**Saccharomyces cerevisiae UTP11, U3 small nucleolar RNA-associated protein 11**

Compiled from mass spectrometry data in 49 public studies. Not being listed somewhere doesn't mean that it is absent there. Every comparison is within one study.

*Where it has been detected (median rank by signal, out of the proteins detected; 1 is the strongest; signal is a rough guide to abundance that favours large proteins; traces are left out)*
  cultured cells | #1700 of 3600 (41 studies, middle half 1200 to 2300)

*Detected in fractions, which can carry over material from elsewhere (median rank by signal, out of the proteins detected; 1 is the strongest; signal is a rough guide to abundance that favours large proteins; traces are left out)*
  cultured cells, chromatin | #430 of 4300 (2 studies, 220 to 640)
  cultured cells, 78,000 g pellet | #610 of 2800 (1 study)
  cultured cells, crude membranes | #710 of 3500 (1 study)
  cultured cells, 24,000 g pellet | #750 of 3400 (1 study)
  cultured cells, nucleus | #830 of 3400 (1 study)

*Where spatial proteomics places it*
  nucleus | yeast cells

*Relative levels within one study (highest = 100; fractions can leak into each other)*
  fractions of cultured cells: ER membranes, Rtn1 immunoisolation 100, crude membranes 93, carbonate-washed membranes 76, whole 46
  fractions of cultured cells: 78,000 g pellet 100, 24,000 g pellet 95, 12,000 g pellet 65, 6,000 g pellet 47, down to cytosol 12

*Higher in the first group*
  Saccharomyces cerevisiae cells; 2 h recovery vs YPE growth, wild type: 1.8x (n=3)

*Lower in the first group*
  wild-type Saccharomyces cerevisiae cells grown in SCD medium; tunicamycin (4 h) vs untreated: 1.9x (n=4)
  wild-type Saccharomyces cerevisiae cells grown in SCD medium; tunicamycin (4 h) vs untreated, in rpn4 deletion cells: 3x (n=4)
  chromatin fraction of alpha-factor G1-arrested Saccharomyces cerevisiae cells; Zeocin vs untreated, in wild-type cells: 2.4x (n=3)
  Saccharomyces cerevisiae cells; 42 °C for 60 min vs 25 °C, Hsf1-depleted Msn2/4-deleted cells: 3.2x (n=3)
  Saccharomyces cerevisiae anchor-away strain cells; Hsf1 depletion with Msn2/Msn4 deletion vs control strain, at 42 °C for 30 min: 1.8x (n=3)
  clarified lysate of Saccharomyces cerevisiae BY4742 cells from log-phase culture; desiccated and rehydrated soluble fraction vs total lysate: 1.9x (n=3)
  whole-cell homogenate of Saccharomyces cerevisiae (strain SSY122) cells grown in SCD medium; 2 ug/ml tunicamycin (3 h) vs untreated: 2.1x (n=3)

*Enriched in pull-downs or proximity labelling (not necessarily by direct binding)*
  anti-myc immunoprecipitates from Saccharomyces cerevisiae cells; Nhp2-myc pull-down vs control pull-down: quantified only in Nhp2-myc IP (n=3)
  TAP pull-downs from Saccharomyces cerevisiae BY4741 cells grown in YPD; Prp43-TAP pull-down vs untagged control pull-down: 9.9x (n=4)
  GFP-Trap pull-downs from baker's yeast cells; Pwp2-GFP pull-down vs GFP alone, both with empty vector: quantified only in Pwp2 ev (n=4)
  GFP-Trap pull-downs from baker's yeast cells; Pwp2-GFP pull-down vs GFP alone, both with b2-DHFR clogger induced: 29x (n=4)
  GFP-Trap pull-downs from baker's yeast cells; Utp18-GFP pull-down vs GFP alone, both with empty vector: quantified only in Utp18 ev (n=4)
  GFP-Trap pull-downs from baker's yeast cells; Utp18-GFP pull-down vs GFP alone, both with b2-DHFR clogger induced: 21x (n=4)

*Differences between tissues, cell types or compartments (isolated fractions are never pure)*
  high-speed sedimentation fractions of cross-linked lysate of Saccharomyces cerevisiae cells expressing Myc-tagged Tpk3; pellet vs supernatant fraction, unstressed: quantified only in pellet unstressed (n=3)
  Saccharomyces cerevisiae cells expressing Elo3 bait grown in SCD complete medium; Elo3-isolated ER membranes vs whole cell lysate: 1.8x lower (n=3)
  Saccharomyces cerevisiae cells expressing Rtn1 bait grown in SCD complete medium; Rtn1-isolated ER membranes vs whole cell lysate: 2.8x lower (n=3)

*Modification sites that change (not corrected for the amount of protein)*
  T147 phosphorylation (P34247): Saccharomyces cerevisiae cells grown in synthetic dextrose complete medium; rim15 deletion vs wild type, both treated with rapamycin for 1 h: 4x lower (n=3)
  T147 phosphorylation (P34247): Saccharomyces cerevisiae wild-type cells grown in synthetic dextrose complete medium; nitrogen starvation vs exponential growth, wild type: 1.6x lower (n=6)
  T155 phosphorylation (P34247): Saccharomyces cerevisiae wild-type cells grown in synthetic dextrose complete medium; nitrogen starvation vs exponential growth, wild type: 2.6x lower (n=6)